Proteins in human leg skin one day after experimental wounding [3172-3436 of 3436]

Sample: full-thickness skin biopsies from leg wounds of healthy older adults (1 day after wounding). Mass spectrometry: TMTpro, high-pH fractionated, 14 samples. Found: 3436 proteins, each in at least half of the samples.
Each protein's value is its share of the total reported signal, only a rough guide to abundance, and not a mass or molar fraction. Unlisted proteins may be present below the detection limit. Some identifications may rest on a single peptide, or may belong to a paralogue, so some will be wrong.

rank	gene	protein_name	abundance (ppm)	found_in
3172	SLC16A3	Monocarboxylate transporter 4	9	9/14
3173	GLS	Glutaminase kidney isoform, mitochondrial	9	9/14
3174	HLA-DPB1	HLA class II histocompatibility antigen, DP beta 1 chain	9	9/14
3175	WDR37	WD repeat-containing protein 37	8.9	9/14
3176	FAM162A	Protein FAM162A	8.9	9/14
3177	TRIM47	E3 ubiquitin-protein ligase TRIM47	8.9	9/14
3178	RWDD4	RWD domain-containing protein 4	8.8	10/14
3179	ASL	Argininosuccinate lyase	8.8	9/14
3180	PPP4R3A	Serine/threonine-protein phosphatase 4 regulatory subunit 3A	8.8	9/14
3181	EIF2AK2	Interferon-induced, double-stranded RNA-activated protein kinase	8.7	10/14
3182	SCARA5	Scavenger receptor class A member 5	8.7	9/14
3183	AGK	Acylglycerol kinase, mitochondrial	8.7	9/14
3184	MSRA	Mitochondrial peptide methionine sulfoxide reductase	8.7	9/14
3185	ARMCX3	Armadillo repeat-containing X-linked protein 3	8.6	9/14
3186	POLR2C	DNA-directed RNA polymerase II subunit RPB3	8.6	14/14
3187	DIAPH2	Protein diaphanous homolog 2	8.6	9/14
3188	TBC1D2B	TBC1 domain family member 2B	8.6	9/14
3189	LPAR1	Lysophosphatidic acid receptor 1	8.6	9/14
3190	NFKB2	Nuclear factor NF-kappa-B p100 subunit	8.6	9/14
3191	EIF4E2	Eukaryotic translation initiation factor 4E type 2	8.5	9/14
3192	FAU	Ubiquitin-like FUBI-ribosomal protein eS30 fusion protein	8.4	9/14
3193	ANKRD35	Ankyrin repeat domain-containing protein 35	8.4	9/14
3194	SLC25A4	ADP/ATP translocase 1	8.4	9/14
3195	HEXIM1	Protein HEXIM1	8.4	10/14
3196	POTEI	POTE ankyrin domain family member I	8.4	9/14
3197	DAPK3	Death-associated protein kinase 3	8.4	9/14
3198	NCAM2	Neural cell adhesion molecule 2	8.3	14/14
3199	MYH7	Myosin-7	8.3	9/14
3200	SAA1	Serum amyloid A-1 protein	8.3	9/14
3201	RPAP3	RNA polymerase II-associated protein 3	8.3	9/14
3202	MAGED2	Melanoma-associated antigen D2	8.2	9/14
3203	MTA3	Metastasis-associated protein MTA3	8.2	8/14
3204	SHOC2	Leucine-rich repeat protein SHOC-2	8.2	9/14
3205	COA3	Cytochrome c oxidase assembly factor 3 homolog, mitochondrial	8.2	9/14
3206	CD93	Complement component C1q receptor	8.2	10/14
3207	RRM1	Ribonucleoside-diphosphate reductase large subunit	8.2	9/14
3208	RNF123	E3 ubiquitin-protein ligase RNF123	8.2	9/14
3209	GYG2	Glycogenin-2	8.1	9/14
3210	GLYR1	Cytokine-like nuclear factor N-PAC	8.1	9/14
3211	INO80	Chromatin-remodeling ATPase INO80	8.1	10/14
3212	ADPGK	ADP-dependent glucokinase	8.1	14/14
3213	SORT1	Sortilin	8.1	14/14
3214	FUCA2	Plasma alpha-L-fucosidase	8.1	14/14
3215	SOS1	Son of sevenless homolog 1	8	14/14
3216	TCN1	Transcobalamin-1	8	9/14
3217	TMED5	Transmembrane emp24 domain-containing protein 5	8	9/14
3218	TM9SF3	Transmembrane 9 superfamily member 3	7.9	10/14
3219	RGS10	Regulator of G-protein signaling 10	7.9	9/14
3220	SEC63	Translocation protein SEC63 homolog	7.9	9/14
3221	TAPBPL	Tapasin-related protein	7.9	10/14
3222	UBAC1	Ubiquitin-associated domain-containing protein 1	7.8	14/14
3223	FAHD2A	Oxaloacetate tautomerase FAHD2A, mitochondrial	7.8	9/14
3224	POLR2B	DNA-directed RNA polymerase II subunit RPB2	7.8	9/14
3225	CAPN7	Calpain-7	7.8	10/14
3226	CA13	Carbonic anhydrase 13	7.8	10/14
3227	SYNJ2BP	Synaptojanin-2-binding protein	7.8	10/14
3228	RMDN3	Regulator of microtubule dynamics protein 3	7.7	14/14
3229	GFRA1	GDNF family receptor alpha-1	7.7	9/14
3230	MVK	Mevalonate kinase	7.7	9/14
3231	MMP14	Matrix metalloproteinase-14	7.7	14/14
3232	CD207	C-type lectin domain family 4 member K	7.7	10/14
3233	NDUFA11	NADH dehydrogenase [ubiquinone] 1 alpha subcomplex subunit 11	7.6	9/14
3234	SMYD5	Protein-lysine N-trimethyltransferase SMYD5	7.6	9/14
3235	RAB6B	Ras-related protein Rab-6B	7.6	9/14
3236	DCK	Deoxycytidine kinase	7.6	9/14
3237	TP53RK	EKC/KEOPS complex subunit TP53RK	7.6	9/14
3238	SERPINA2	Alpha-1-antitrypsin-related protein	7.6	12/14
3239	GPN1	GPN-loop GTPase 1	7.5	9/14
3240	MME	Neprilysin	7.5	14/14
3241	WASHC3	WASH complex subunit 3	7.5	9/14
3242	DNAJC7	DnaJ homolog subfamily C member 7	7.5	9/14
3243	CHAMP1	Chromosome alignment-maintaining phosphoprotein 1	7.5	9/14
3244	PELO	Protein pelota homolog	7.4	9/14
3245	VAMP7	Vesicle-associated membrane protein 7	7.4	10/14
3246	STK4	Serine/threonine-protein kinase 4	7.4	14/14
3247	THOC3	THO complex subunit 3	7.4	10/14
3248	DDX50	ATP-dependent RNA helicase DDX50	7.4	9/14
3249	TRARG1	Trafficking regulator of GLUT4 1	7.4	9/14
3250	USP24	Ubiquitin carboxyl-terminal hydrolase 24	7.4	10/14
3251	HMOX2	Heme oxygenase 2	7.4	9/14
3252	FCGR2C	Low affinity immunoglobulin gamma Fc region receptor II-c	7.3	14/14
3253	APOL3	Apolipoprotein L3	7.3	10/14
3254	MRPL30	Large ribosomal subunit protein uL30m	7.3	9/14
3255	VPS33A	Vacuolar protein sorting-associated protein 33A	7.2	14/14
3256	GNPNAT1	Glucosamine 6-phosphate N-acetyltransferase	7.2	14/14
3257	DSG2	Desmoglein-2	7.2	9/14
3258	MYO9B	Unconventional myosin-IXb	7.1	9/14
3259	ACAN	Aggrecan core protein	7.1	9/14
3260	TRAPPC4	Trafficking protein particle complex subunit 4	7.1	10/14
3261	PDE6D	Retinal rod rhodopsin-sensitive cGMP 3',5'-cyclic phosphodiesterase subunit delta	7.1	10/14
3262	ALOX5	Polyunsaturated fatty acid 5-lipoxygenase	7.1	9/14
3263	PPP3CB	Serine/threonine-protein phosphatase 2B catalytic subunit beta isoform	7.1	10/14
3264	MED22	Mediator of RNA polymerase II transcription subunit 22	7	9/14
3265	PLAUR	Urokinase plasminogen activator surface receptor	7	9/14
3266	GP1BA	Platelet glycoprotein Ib alpha chain	7	14/14
3267	HACD2	Very-long-chain (3R)-3-hydroxyacyl-CoA dehydratase 2	6.9	9/14
3268	RIN1	Ras and Rab interactor 1	6.9	9/14
3269	FERMT1	Fermitin family homolog 1	6.9	10/14
3270	DPF2	Zinc finger protein ubi-d4	6.8	9/14
3271	DGKA	Diacylglycerol kinase alpha	6.8	9/14
3272	AMPD3	AMP deaminase 3	6.8	9/14
3273	CLPP	ATP-dependent Clp protease proteolytic subunit, mitochondrial	6.8	9/14
3274	MAGT1	Dolichyl-diphosphooligosaccharide--protein glycosyltransferase subunit MAGT1	6.8	9/14
3275	PAPSS1	Bifunctional 3'-phosphoadenosine 5'-phosphosulfate synthase 1	6.8	9/14
3276	CDKN2C	Cyclin-dependent kinase 4 inhibitor C	6.8	9/14
3277	AGPS	Alkyldihydroxyacetonephosphate synthase, peroxisomal	6.7	9/14
3278	RNASE2	Non-secretory ribonuclease	6.7	14/14
3279	SYNE3	Nesprin-3	6.6	9/14
3280	ACTBL2	Beta-actin-like protein 2	6.6	14/14
3281	APPL2	DCC-interacting protein 13-beta	6.6	14/14
3282	ACSS2	Acetyl-coenzyme A synthetase, cytoplasmic	6.6	9/14
3283	IGHV3-23	Immunoglobulin heavy variable 3-23	6.5	10/14
3284	OAS3	2'-5'-oligoadenylate synthase 3	6.5	9/14
3285	P4HA2	Prolyl 4-hydroxylase subunit alpha-2	6.5	9/14
3286	TPBG	Trophoblast glycoprotein	6.4	14/14
3287	MXRA5	Matrix-remodeling-associated protein 5	6.4	9/14
3288	EIF1	Eukaryotic translation initiation factor 1	6.4	9/14
3289	NUP43	Nucleoporin Nup43	6.4	9/14
3290	CHMP6	Charged multivesicular body protein 6	6.4	9/14
3291	RHD	Blood group Rh(D) polypeptide	6.4	9/14
3292	NCBP3	Nuclear cap-binding protein subunit 3	6.4	9/14
3293	PKLR	Pyruvate kinase PKLR	6.3	10/14
3294	TNN	Tenascin-N	6.3	14/14
3295	AP3M1	AP-3 complex subunit mu-1	6.3	14/14
3296	CLSTN1	Calsyntenin-1	6.3	14/14
3297	ASMTL	Probable bifunctional dTTP/UTP pyrophosphatase/methyltransferase protein	6.3	9/14
3298	CCDC9	Coiled-coil domain-containing protein 9	6.3	9/14
3299	POLR2A	DNA-directed RNA polymerase II subunit RPB1	6.3	9/14
3300	GOLIM4	Golgi integral membrane protein 4	6.2	9/14
3301	BUD31	Protein BUD31 homolog	6.2	9/14
3302	ERBIN	Erbin	6.2	9/14
3303	MMP10	Stromelysin-2	6.2	14/14
3304	NR1D1	Nuclear receptor subfamily 1 group D member 1	6.1	13/14
3305	ASAP3	Arf-GAP with SH3 domain, ANK repeat and PH domain-containing protein 3	6.1	9/14
3306	RPA3	Replication protein A 14 kDa subunit	6.1	10/14
3307	MSH2	DNA mismatch repair protein Msh2	6.1	9/14
3308	INTS3	Integrator complex subunit 3	6	9/14
3309	MRPL49	Large ribosomal subunit protein mL49	6	14/14
3310	LSM1	U6 snRNA-associated Sm-like protein LSm1	6	10/14
3311	RAB11FIP1	Rab11 family-interacting protein 1	6	9/14
3312	COG4	Conserved oligomeric Golgi complex subunit 4	6	9/14
3313	LRRC15	Leucine-rich repeat-containing protein 15	6	9/14
3314	MEPCE	7SK snRNA methylphosphate capping enzyme	6	14/14
3315	HDHD3	Haloacid dehalogenase-like hydrolase domain-containing protein 3	5.9	10/14
3316	PRKAG2	5'-AMP-activated protein kinase subunit gamma-2	5.9	10/14
3317	XRN1	5'-3' exoribonuclease 1	5.9	9/14
3318	MRAS	Ras-related protein M-Ras	5.9	9/14
3319	FKBP11	Peptidyl-prolyl cis-trans isomerase FKBP11	5.9	10/14
3320	NXN	Nucleoredoxin	5.9	10/14
3321	IRF2BP1	Interferon regulatory factor 2-binding protein 1	5.9	9/14
3322	CXCL8	Interleukin-8	5.8	10/14
3323	COG8	Conserved oligomeric Golgi complex subunit 8	5.8	9/14
3324	RTEL1	Regulator of telomere elongation helicase 1	5.8	10/14
3325	CNIH4	Protein cornichon homolog 4	5.8	9/14
3326	AGO3	Protein argonaute-3	5.7	9/14
3327	VPS45	Vacuolar protein sorting-associated protein 45	5.6	9/14
3328	DAGLB	Diacylglycerol lipase-beta	5.6	10/14
3329	POLA1	DNA polymerase alpha catalytic subunit	5.6	9/14
3330	MRPS2	Small ribosomal subunit protein uS2m	5.6	9/14
3331	OSTM1	Osteopetrosis-associated transmembrane protein 1	5.6	10/14
3332	LRRC32	Transforming growth factor beta activator LRRC32	5.5	9/14
3333	ATP6V1D	V-type proton ATPase subunit D	5.5	9/14
3334	UBA7	Ubiquitin-like modifier-activating enzyme 7	5.5	10/14
3335	DR1	Protein Dr1	5.4	9/14
3336	CRTAC1	Cartilage acidic protein 1	5.4	14/14
3337	PRKCB	Protein kinase C beta type	5.4	9/14
3338	NPM3	Nucleoplasmin-3	5.4	9/14
3339	TIMM10B	Mitochondrial import inner membrane translocase subunit Tim10 B	5.3	9/14
3340	PAIP1	Polyadenylate-binding protein-interacting protein 1	5.3	9/14
3341	LAMTOR2	Ragulator complex protein LAMTOR2	5.3	14/14
3342	RAB31	Ras-related protein Rab-31	5.2	9/14
3343	MTM1	Myotubularin	5.2	9/14
3344	ACTR1B	Beta-centractin	5.2	9/14
3345	PTTG1IP	Pituitary tumor-transforming gene 1 protein-interacting protein	5.2	9/14
3346	CDH3	Cadherin-3	5.1	9/14
3347	CCDC81	Coiled-coil domain-containing protein 81	5.1	9/14
3348	RFC5	Replication factor C subunit 5	5.1	9/14
3349	RAB24	Ras-related protein Rab-24	5.1	10/14
3350	PTGES2	Prostaglandin E synthase 2	5	9/14
3351	IGLV10-54	Immunoglobulin lambda variable 10-54	5	9/14
3352	NXF1	Nuclear RNA export factor 1	4.9	9/14
3353	PI4K2A	Phosphatidylinositol 4-kinase type 2-alpha	4.9	9/14
3354	CEACAM1	Cell adhesion molecule CEACAM1	4.9	10/14
3355	ERLIN1	Erlin-1	4.9	10/14
3356	TIMP3	Metalloproteinase inhibitor 3	4.9	9/14
3357	INPP5K	Inositol polyphosphate 5-phosphatase K	4.9	9/14
3358	CD1C	T-cell surface glycoprotein CD1c	4.9	10/14
3359	ANKRD27	Ankyrin repeat domain-containing protein 27	4.8	9/14
3360	SLC39A14	Metal cation symporter ZIP14	4.8	9/14
3361	SIGLEC5	Sialic acid-binding Ig-like lectin 5	4.8	9/14
3362	GPLD1	Phosphatidylinositol-glycan-specific phospholipase D	4.7	10/14
3363	NUP153	Nuclear pore complex protein Nup153	4.7	9/14
3364	UNC13D	Protein unc-13 homolog D	4.7	9/14
3365	RNF126	E3 ubiquitin-protein ligase RNF126	4.7	9/14
3366	BCCIP	BRCA2 and CDKN1A-interacting protein	4.7	9/14
3367	ANKRD44	Serine/threonine-protein phosphatase 6 regulatory ankyrin repeat subunit B	4.6	9/14
3368	SBSPON	Somatomedin-B and thrombospondin type-1 domain-containing protein	4.6	10/14
3369	PUS7	Pseudouridylate synthase 7 homolog	4.6	9/14
3370	SLC35A5	UDP-sugar transporter protein SLC35A5	4.5	9/14
3371	NR2C2AP	Nuclear receptor 2C2-associated protein	4.5	9/14
3372	RPF2	Ribosome production factor 2 homolog	4.5	9/14
3373	OVCA2	Esterase OVCA2	4.5	9/14
3374	HDDC2	5'-deoxynucleotidase HDDC2	4.5	10/14
3375	MARK2	Serine/threonine-protein kinase MARK2	4.4	10/14
3376	VSIR	V-type immunoglobulin domain-containing suppressor of T-cell activation	4.3	9/14
3377	IGHV3-53	Immunoglobulin heavy variable 3-53	4.3	10/14
3378	SHARPIN	Sharpin	4.2	10/14
3379	EIF2B3	Translation initiation factor eIF2B subunit gamma	4.2	9/14
3380	ODR4	Protein odr-4 homolog	4.2	9/14
3381	RAB9A	Ras-related protein Rab-9A	4.2	9/14
3382	HDAC1	Histone deacetylase 1	4.1	9/14
3383	VWA1	von Willebrand factor A domain-containing protein 1	4.1	9/14
3384	ABCB6	ATP-binding cassette sub-family B member 6	4.1	9/14
3385	GNL3	Guanine nucleotide-binding protein-like 3	4.1	14/14
3386	FKBP14	Peptidyl-prolyl cis-trans isomerase FKBP14	4.1	9/14
3387	CLPTM1	Putative lipid scramblase CLPTM1	4	9/14
3388	PROM2	Prominin-2	4	10/14
3389	PGM2L1	Glucose 1,6-bisphosphate synthase	3.9	9/14
3390	ACAD8	Isobutyryl-CoA dehydrogenase, mitochondrial	3.9	10/14
3391	CIZ1	Cip1-interacting zinc finger protein	3.9	9/14
3392	SDC1	Syndecan-1	3.9	9/14
3393	TBC1D4	TBC1 domain family member 4	3.9	9/14
3394	WDR81	WD repeat-containing protein 81	3.9	9/14
3395	QSOX2	Sulfhydryl oxidase 2	3.9	10/14
3396	IGFBP3	Insulin-like growth factor-binding protein 3	3.9	9/14
3397	VCAM1	Vascular cell adhesion protein 1	3.8	10/14
3398	TAOK1	Serine/threonine-protein kinase TAO1	3.8	9/14
3399	SLC27A3	Long-chain fatty acid transport protein 3	3.8	9/14
3400	PLCB2	1-phosphatidylinositol 4,5-bisphosphate phosphodiesterase beta-2	3.8	9/14
3401	PRKAB1	5'-AMP-activated protein kinase subunit beta-1	3.7	9/14
3402	RBM15	RNA-binding protein 15	3.7	9/14
3403	CUL5	Cullin-5	3.7	9/14
3404	AGRN	Agrin	3.7	9/14
3405	HERC4	Probable E3 ubiquitin-protein ligase HERC4	3.6	9/14
3406	NCKAP1L	Nck-associated protein 1-like	3.6	9/14
3407	SNRPE	Small nuclear ribonucleoprotein E	3.5	10/14
3408	DDX18	ATP-dependent RNA helicase DDX18	3.4	9/14
3409	VKORC1L1	Vitamin K epoxide reductase complex subunit 1-like protein 1	3.4	14/14
3410	NLRP6	NACHT, LRR and PYD domains-containing protein 6	3.4	14/14
3411	PROC	Vitamin K-dependent protein C	3.4	10/14
3412	EPB41L4B	Band 4.1-like protein 4B	3.4	8/14
3413	BIN3	Bridging integrator 3	3.4	9/14
3414	GID8	Glucose-induced degradation protein 8 homolog	3.4	9/14
3415	BCL2L1	Bcl-2-like protein 1	3.3	10/14
3416	MTOR	Serine/threonine-protein kinase mTOR	3.3	9/14
3417	PIBF1	Progesterone-induced-blocking factor 1	3.2	9/14
3418	STBD1	Starch-binding domain-containing protein 1	3.2	9/14
3419	ARHGEF9	Rho guanine nucleotide exchange factor 9	3	10/14
3420	SNX8	Sorting nexin-8	2.9	9/14
3421	MT-ND2	NADH-ubiquinone oxidoreductase chain 2	2.9	9/14
3422	POFUT1	GDP-fucose protein O-fucosyltransferase 1	2.9	10/14
3423	GYPA	Glycophorin-A	2.9	14/14
3424	GOLGA7	Golgin subfamily A member 7	2.8	9/14
3425	DHX38	Pre-mRNA-splicing factor ATP-dependent RNA helicase PRP16	2.7	9/14
3426	SLC25A20	Mitochondrial carnitine/acylcarnitine carrier protein	2.5	9/14
3427	STX11	Syntaxin-11	2.5	9/14
3428	TRIM22	E3 ubiquitin-protein ligase TRIM22	2.3	9/14
3429	ADGRB3	Adhesion G protein-coupled receptor B3	2.3	8/14
3430	THBD	Thrombomodulin	2.3	9/14
3431	MON2	Protein MON2 homolog	2.2	9/14
3432	ANXA8	Annexin A8	2.1	10/14
3433	ALS2CL	ALS2 C-terminal-like protein	2.1	9/14
3434	TGFB1	Transforming growth factor beta-1 proprotein	2	9/14
3435	ACACB	Acetyl-CoA carboxylase 2	2	9/14
3436	HBQ1	Hemoglobin subunit theta-1	1.3	9/14